== Sus scrofa PPP1R9A, Neurabin-1 [A0A286ZJP9] ==

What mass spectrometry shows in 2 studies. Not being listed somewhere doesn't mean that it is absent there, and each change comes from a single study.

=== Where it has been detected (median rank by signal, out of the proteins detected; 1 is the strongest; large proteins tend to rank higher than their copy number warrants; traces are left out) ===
caudate nucleus: #1000 of 5100 (1 study)
cerebral cortex: #1900 of 4600 (1 study)
proximal colon: #1700 of 3500 (1 study)